**Stearoylethanolamide**

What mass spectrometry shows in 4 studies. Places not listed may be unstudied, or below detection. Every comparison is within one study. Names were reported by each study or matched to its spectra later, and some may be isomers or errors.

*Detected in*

* blood serum (Homo sapiens); 2 studies
* urine (Homo sapiens); 1 study
* clear cell renal cell carcinoma (Homo sapiens); 1 study
* kidney (Homo sapiens); 1 study
* Fh1fl/fl cells (Mus musculus); 1 study
* Fh1-/- cells (Mus musculus); 1 study